== PG 16:0_20:1 ==

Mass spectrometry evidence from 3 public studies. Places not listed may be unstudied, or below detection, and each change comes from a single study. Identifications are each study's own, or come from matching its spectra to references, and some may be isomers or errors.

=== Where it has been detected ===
liver (Mus musculus): 1 study
cultured cells (Mycoplasma mycoides): 1 study

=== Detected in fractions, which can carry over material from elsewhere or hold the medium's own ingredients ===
skeletal muscle, mitochondria (Mus musculus): 1 study

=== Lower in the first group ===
chronic 10% CCl4 vs olive oil control — liver of adult male mice — 3.9× (n=6)
acute 1% CCl4 vs olive oil control — liver of adult male mice — 1.7× (n=6)
acute 5% CCl4 vs olive oil control — liver of adult male mice — 2.1× (n=6)